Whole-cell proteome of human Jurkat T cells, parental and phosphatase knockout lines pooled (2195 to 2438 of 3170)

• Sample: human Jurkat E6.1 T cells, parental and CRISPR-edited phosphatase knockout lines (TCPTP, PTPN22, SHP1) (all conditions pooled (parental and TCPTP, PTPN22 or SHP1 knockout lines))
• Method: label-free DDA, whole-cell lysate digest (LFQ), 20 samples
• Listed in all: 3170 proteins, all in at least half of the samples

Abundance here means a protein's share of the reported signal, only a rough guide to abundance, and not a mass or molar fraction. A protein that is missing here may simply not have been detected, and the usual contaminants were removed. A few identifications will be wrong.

gene,description,abundance (ppm),found_in
CHAF1B,Chromatin assembly factor 1 subunit B,54,18/20
CASP2,Caspase-2,54,20/20
IGSF8,Immunoglobulin superfamily member 8,54,20/20
PDXP,Chronophin,54,20/20
GSK3B,Glycogen synthase kinase-3 beta,54,20/20
GTF3C2,General transcription factor 3C polypeptide 2,54,20/20
FNTA,Protein farnesyltransferase/geranylgeranyltransferase type-1 subunit alpha,54,20/20
VAV3,Guanine nucleotide exchange factor VAV3,54,20/20
PFN2,Profilin-2,54,20/20
MAIP1,"m-AAA protease-interacting protein 1, mitochondrial",54,20/20
BAZ1B,Tyrosine-protein kinase BAZ1B,54,20/20
SSBP2/SSBP3,Single-stranded DNA-binding protein 2,54,20/20
MRPS2,Small ribosomal subunit protein uS2m,53,20/20
IKBKG,NF-kappa-B essential modulator,53,20/20
THOC6,THO complex subunit 6,53,20/20
CPSF4,Cleavage and polyadenylation specificity factor subunit 4,53,17/20
SEC63,Translocation protein SEC63 homolog,53,20/20
GINS2,DNA replication complex GINS protein PSF2,53,20/20
PDLIM5,PDZ and LIM domain protein 5,53,20/20
HEXA,Beta-hexosaminidase subunit alpha,53,20/20
DHX8,ATP-dependent RNA helicase DHX8,53,20/20
LZTFL1,Leucine zipper transcription factor-like protein 1,53,19/20
SH3GLB1,Endophilin-B1,53,20/20
TUBGCP2,Gamma-tubulin complex component 2,53,20/20
WRNIP1,ATPase WRNIP1,53,20/20
BAG5,BAG family molecular chaperone regulator 5,53,20/20
UBAP2,Ubiquitin-associated protein 2,53,20/20
PNPO,Pyridoxine-5'-phosphate oxidase,53,20/20
PHC2,Polyhomeotic-like protein 2,53,20/20
STIM1,Stromal interaction molecule 1,53,20/20
JMJD6,Bifunctional arginine demethylase and lysyl-hydroxylase JMJD6,53,20/20
ILK,Scaffold protein ILK,53,20/20
AKAP8,A-kinase anchor protein 8,53,20/20
GFUS,GDP-L-fucose synthase,53,20/20
GCLC,Glutamate--cysteine ligase catalytic subunit,52,20/20
NT5C2,Cytosolic purine 5'-nucleotidase,52,20/20
PPM1F,Protein phosphatase 1F,52,20/20
ERAP2,Endoplasmic reticulum aminopeptidase 2,52,20/20
RIMOC1,RAB7A-interacting MON1-CCZ1 complex subunit 1,52,16/20
PLK1,Serine/threonine-protein kinase PLK1,52,20/20
SPC25,Kinetochore protein Spc25,52,20/20
GEMIN4,Gem-associated protein 4,52,20/20
PRKRA,Interferon-inducible double-stranded RNA-dependent protein kinase activator A,52,20/20
SERPINB8,Serpin B8,52,20/20
TXNDC9,Thioredoxin domain-containing protein 9,52,20/20
NDUFAF4,NADH dehydrogenase [ubiquinone] 1 alpha subcomplex assembly factor 4,52,20/20
WDR75,WD repeat-containing protein 75,52,20/20
PRKD2,Serine/threonine-protein kinase D2,52,17/20
DNAAF10,Dynein axonemal assembly factor 10,52,20/20
PNO1,RNA-binding protein PNO1,52,20/20
SLC4A1AP,Kanadaptin,52,20/20
MPI,Mannose-6-phosphate isomerase,52,20/20
POLR1D,DNA-directed RNA polymerases I and III subunit RPAC2,52,20/20
PTPN2,Tyrosine-protein phosphatase non-receptor type 2,52,15/20
CHD1,Chromodomain-helicase-DNA-binding protein 1,52,20/20
AP3D1,AP-3 complex subunit delta-1,52,20/20
UFL1,E3 UFM1-protein ligase 1,52,20/20
TBP/TBPL2,TATA-box-binding protein,52,18/20
SEC31A,Protein transport protein Sec31A,52,20/20
ALDH16A1,Aldehyde dehydrogenase family 16 member A1,51,20/20
GMPPB,Mannose-1-phosphate guanylyltransferase catalytic subunit beta,51,20/20
CBL,E3 ubiquitin-protein ligase CBL,51,20/20
NDUFA6,NADH dehydrogenase [ubiquinone] 1 alpha subcomplex subunit 6,51,20/20
KRI1,Protein KRI1 homolog,51,20/20
RWDD1,RWD domain-containing protein 1,51,19/20
INTS13,Integrator complex subunit 13,51,20/20
SAFB2,Scaffold attachment factor B2,51,20/20
TAF10,Transcription initiation factor TFIID subunit 10,51,20/20
ZC3H4,Zinc finger CCCH domain-containing protein 4,51,17/20
MRPS7,Small ribosomal subunit protein uS7m,51,20/20
TRMT61A,tRNA (adenine(58)-N(1))-methyltransferase catalytic subunit TRMT61A,51,20/20
ZWINT,Outer kinetochore KNL1 complex subunit ZWINT,51,20/20
NUP35,Nucleoporin NUP35,51,20/20
GIT2,ARF GTPase-activating protein GIT2,51,20/20
IMPDH1,Inosine-5'-monophosphate dehydrogenase 1,51,15/20
PUM3,Pumilio homolog 3,50,20/20
ZNF638,Zinc finger protein 638,50,20/20
HOOK3,Protein Hook homolog 3,50,20/20
CHLSN,Protein cholesin,50,20/20
UTP15,U3 small nucleolar RNA-associated protein 15 homolog,50,20/20
KDM2A,Lysine-specific demethylase 2A,50,20/20
NUP188,Nucleoporin NUP188,50,20/20
SCAF4,SR-related and CTD-associated factor 4,50,20/20
RCL1,RNA 3'-terminal phosphate cyclase-like protein,50,19/20
POLR2I,DNA-directed RNA polymerase II subunit RPB9,50,20/20
GAPVD1,GTPase-activating protein and VPS9 domain-containing protein 1,50,20/20
INCENP,Inner centromere protein,50,19/20
SIN3A,Paired amphipathic helix protein Sin3a,50,20/20
QDPR,Dihydropteridine reductase,50,20/20
MRPL45,Large ribosomal subunit protein mL45,50,19/20
OAT,"Ornithine aminotransferase, mitochondrial",50,20/20
SBNO1,Protein strawberry notch homolog 1,50,20/20
AGK,"Acylglycerol kinase, mitochondrial",50,20/20
APIP,Methylthioribulose-1-phosphate dehydratase,50,19/20
ETHE1,"Persulfide dioxygenase ETHE1, mitochondrial",50,20/20
WDR70,WD repeat-containing protein 70,50,20/20
WAS,Actin nucleation-promoting factor WAS,50,20/20
MRE11,Double-strand break repair protein MRE11,50,20/20
SH3GL1,Endophilin-A2,50,20/20
ISY1,Pre-mRNA-splicing factor ISY1 homolog,50,15/20
PPP4R1,Serine/threonine-protein phosphatase 4 regulatory subunit 1,50,19/20
EMC7,Endoplasmic reticulum membrane protein complex subunit 7,50,20/20
DHCR24,Delta(24)-sterol reductase,50,19/20
CASP6,Caspase-6,49,20/20
FAHD2A/FAHD2B,"Oxaloacetate tautomerase FAHD2A, mitochondrial",49,20/20
TAF5,Transcription initiation factor TFIID subunit 5,49,20/20
GTSF1,Gametocyte-specific factor 1,49,17/20
CPPED1,Serine/threonine-protein phosphatase CPPED1,49,19/20
DCTD,Deoxycytidylate deaminase,49,20/20
P4HA1,Prolyl 4-hydroxylase subunit alpha-1,49,20/20
DDX56,Probable ATP-dependent RNA helicase DDX56,49,20/20
EZH2,Histone-lysine N-methyltransferase EZH2,49,20/20
FAM114A2,Protein FAM114A2,49,19/20
UBL4A,Ubiquitin-like protein 4A,49,20/20
TUBB6,Tubulin beta-6 chain,49,12/20
PPP2R5C,Serine/threonine-protein phosphatase 2A 56 kDa regulatory subunit gamma isoform,49,20/20
MAGEA9,Melanoma-associated antigen 9,49,20/20
ROCK1,Rho-associated protein kinase 1,49,20/20
NT5DC2,5'-nucleotidase domain-containing protein 2,49,20/20
MAX,Protein max,49,20/20
HGS,Hepatocyte growth factor-regulated tyrosine kinase substrate,49,20/20
EIF2B5,Translation initiation factor eIF2B subunit epsilon,48,20/20
ATAD1,Outer mitochondrial transmembrane helix translocase,48,17/20
FKBP15,FK506-binding protein 15,48,20/20
VPS36,Vacuolar protein-sorting-associated protein 36,48,19/20
SCYL2,SCY1-like protein 2,48,19/20
CPOX,"Oxygen-dependent coproporphyrinogen-III oxidase, mitochondrial",48,20/20
ZNF384,Zinc finger protein 384,48,20/20
ATXN3,Ataxin-3,48,20/20
CTCF,Transcriptional repressor CTCF,48,20/20
SMYD3,Histone-lysine N-methyltransferase SMYD3,48,20/20
UBR5,E3 ubiquitin-protein ligase UBR5,48,20/20
MRPS21,Small ribosomal subunit protein bS21m,48,20/20
APOE,Apolipoprotein E,48,20/20
DNAJC2,DnaJ homolog subfamily C member 2,48,20/20
AK3,"GTP:AMP phosphotransferase AK3, mitochondrial",48,20/20
TERF2,Telomeric repeat-binding factor 2,48,20/20
TUBB2B,Tubulin beta-2B chain,48,20/20
HMGN1,Non-histone chromosomal protein HMG-14,48,20/20
SEC24D,Protein transport protein Sec24D,48,15/20
NDRG1,Protein NDRG1,48,20/20
SPC24,Kinetochore protein Spc24,48,16/20
GBF1,Golgi-specific brefeldin A-resistance guanine nucleotide exchange factor 1,48,20/20
NELFE,Negative elongation factor E,48,20/20
WRAP53,Telomerase Cajal body protein 1,48,19/20
TSPYL5,Testis-specific Y-encoded-like protein 5,48,20/20
RRBP1,Ribosome-binding protein 1,47,20/20
PRIM2,DNA primase large subunit,47,19/20
WASHC3,WASH complex subunit 3,47,19/20
MRPS25,Small ribosomal subunit protein mS25,47,20/20
MAPKAPK3,MAP kinase-activated protein kinase 3,47,20/20
BCKDHA,"2-oxoisovalerate dehydrogenase subunit alpha, mitochondrial",47,19/20
RFC1,Replication factor C subunit 1,47,20/20
CDKN2AIP,CDKN2A-interacting protein,47,20/20
MRPS6,Small ribosomal subunit protein bS6m,47,20/20
CDKAL1,Threonylcarbamoyladenosine tRNA methylthiotransferase,47,19/20
DLST,"Dihydrolipoyllysine-residue succinyltransferase component of 2-oxoglutarate dehydrogenase complex, mitochondrial",47,20/20
LAMTOR2,Ragulator complex protein LAMTOR2,47,20/20
DDX51,ATP-dependent RNA helicase DDX51,47,14/20
EIF4EBP2,Eukaryotic translation initiation factor 4E-binding protein 2,47,16/20
POGZ,Pogo transposable element with ZNF domain,47,20/20
STX16,Syntaxin-16,47,20/20
DDX20,Probable ATP-dependent RNA helicase DDX20,47,20/20
MAP3K20,Mitogen-activated protein kinase kinase kinase 20,47,20/20
NKRF,NF-kappa-B-repressing factor,47,20/20
NDUFV1,"NADH dehydrogenase [ubiquinone] flavoprotein 1, mitochondrial",47,20/20
BRCC3,Lys-63-specific deubiquitinase BRCC36,47,20/20
NXF1,Nuclear RNA export factor 1,47,20/20
MRPS14,Small ribosomal subunit protein uS14m,46,19/20
LARS2,"Leucine--tRNA ligase, mitochondrial",46,20/20
YRDC,Threonylcarbamoyl-AMP synthase,46,20/20
HCCS,Holocytochrome c-type synthase,46,17/20
POFUT1,GDP-fucose protein O-fucosyltransferase 1,46,19/20
AGL,Glycogen debranching enzyme,46,20/20
GADD45GIP1,Large ribosomal subunit protein mL64,46,17/20
ZNF622,Cytoplasmic 60S subunit biogenesis factor ZNF622,46,20/20
AFG3L2,Mitochondrial inner membrane m-AAA protease component AFG3L2,46,20/20
ARL2,ADP-ribosylation factor-like protein 2,46,17/20
EPS15,Epidermal growth factor receptor substrate 15,46,20/20
TACO1,Translational activator of cytochrome c oxidase 1,46,13/20
SLC7A1,High affinity cationic amino acid transporter 1,46,17/20
ACTR10,Actin-related protein 10,46,17/20
NOL6,Nucleolar protein 6,46,20/20
RBM12B,RNA-binding protein 12B,46,19/20
HSDL1,Inactive hydroxysteroid dehydrogenase-like protein 1,46,20/20
DNAJC19,Mitochondrial import inner membrane translocase subunit TIM14,46,19/20
BLOC1S1,Biogenesis of lysosome-related organelles complex 1 subunit 1,46,20/20
POLA1,DNA polymerase alpha catalytic subunit,46,20/20
LTV1,Protein LTV1 homolog,46,20/20
NFU1,"NFU1 iron-sulfur cluster scaffold homolog, mitochondrial",46,16/20
TRMT1L,tRNA (guanine(27)-N(2))-dimethyltransferase,46,20/20
ASH2L,Set1/Ash2 histone methyltransferase complex subunit ASH2,46,20/20
ISCA2,"Iron-sulfur cluster assembly 2 homolog, mitochondrial",46,17/20
RABL6,Rab-like protein 6,46,20/20
SAMD1,Sterile alpha motif domain-containing protein 1,45,18/20
PAIP1,Polyadenylate-binding protein-interacting protein 1,45,20/20
TRIM33,E3 ubiquitin-protein ligase TRIM33,45,20/20
SLC25A24,Mitochondrial adenyl nucleotide antiporter SLC25A24,45,20/20
UBXN4,UBX domain-containing protein 4,45,18/20
GSK3A,Glycogen synthase kinase-3 alpha,45,20/20
RBM27,RNA-binding protein 27,45,16/20
VASP,Vasodilator-stimulated phosphoprotein,45,20/20
MMUT,"Methylmalonyl-CoA mutase, mitochondrial",45,20/20
MRPL3,Large ribosomal subunit protein uL3m,45,18/20
FANCD2,Fanconi anemia group D2 protein,45,20/20
PEA15,Astrocytic phosphoprotein PEA-15,45,20/20
TAP1,Antigen peptide transporter 1,45,20/20
NACC1,Nucleus accumbens-associated protein 1,45,20/20
PYM1,Partner of Y14 and mago,45,20/20
NOP9,Nucleolar protein 9,45,19/20
BABAM2,BRISC and BRCA1-A complex member 2,45,20/20
LAS1L,Ribosomal biogenesis protein LAS1L,45,20/20
MLH1,DNA mismatch repair protein Mlh1,45,20/20
PDCD4,Programmed cell death protein 4,45,20/20
RIOK1,Serine/threonine-protein kinase RIO1,45,20/20
PDXDC1/PDXDC2P,Pyridoxal-dependent decarboxylase domain-containing protein 1,44,20/20
GEMIN5,Gem-associated protein 5,44,20/20
RNF138,E3 ubiquitin-protein ligase RNF138,44,19/20
TAP2,Antigen peptide transporter 2,44,20/20
TUBGCP3,Gamma-tubulin complex component 3,44,20/20
RRP1B,Ribosomal RNA processing protein 1 homolog B,44,20/20
SP100,Nuclear autoantigen Sp-100,44,20/20
AP3B1,AP-3 complex subunit beta-1,44,20/20
PPP3R1,Calcineurin subunit B type 1,44,19/20
ACADS,"Short-chain specific acyl-CoA dehydrogenase, mitochondrial",44,19/20
NSUN5,28S rRNA (cytosine-C(5))-methyltransferase,44,20/20
MPC2,Mitochondrial pyruvate carrier 2,44,18/20
PICALM,Phosphatidylinositol-binding clathrin assembly protein,44,20/20
SAAL1,Protein SAAL1,44,19/20
NUDT1,Oxidized purine nucleoside triphosphate hydrolase,44,20/20
GTF3C3,General transcription factor 3C polypeptide 3,44,20/20
ERI1,3'-5' exoribonuclease 1,44,19/20
RUFY1,RUN and FYVE domain-containing protein 1,44,20/20
RACGAP1,Rac GTPase-activating protein 1,44,20/20
KRR1,KRR1 small subunit processome component homolog,44,20/20
NDUFV2,"NADH dehydrogenase [ubiquinone] flavoprotein 2, mitochondrial",44,20/20
VAMP5,Vesicle-associated membrane protein 5,43,12/20
WAPL,Wings apart-like protein homolog,43,20/20
SUDS3,Sin3 histone deacetylase corepressor complex component SDS3,43,15/20
CHAMP1,Chromosome alignment-maintaining phosphoprotein 1,43,18/20
MDC1,Mediator of DNA damage checkpoint protein 1,43,20/20
EHD4,EH domain-containing protein 4,43,13/20
HDHD2,Haloacid dehalogenase-like hydrolase domain-containing protein 2,43,20/20
POLR1F,DNA-directed RNA polymerase I subunit RPA43,43,20/20